**H1-2, H1.2 linker histone, cluster member, Equus caballus [A0A9L0RHQ8]**

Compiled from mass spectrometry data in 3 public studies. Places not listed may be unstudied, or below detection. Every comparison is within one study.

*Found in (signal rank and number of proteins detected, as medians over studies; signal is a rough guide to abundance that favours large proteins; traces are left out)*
• articular cartilage [rank 21 of 3000 (1 study)]
• superficial digital flexor tendon [rank 28 of 4600 (1 study)]
• common digital extensor tendon [rank 44 of 3800 (1 study)]
• deep digital flexor tendon [rank 49 of 3900 (1 study)]
• myofibroblasts [rank 980 of 3200 (1 study)]

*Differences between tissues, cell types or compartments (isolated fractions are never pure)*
• Equus caballus; superficial digital flexor tendon vs common digital extensor tendon: 2x higher (n=19)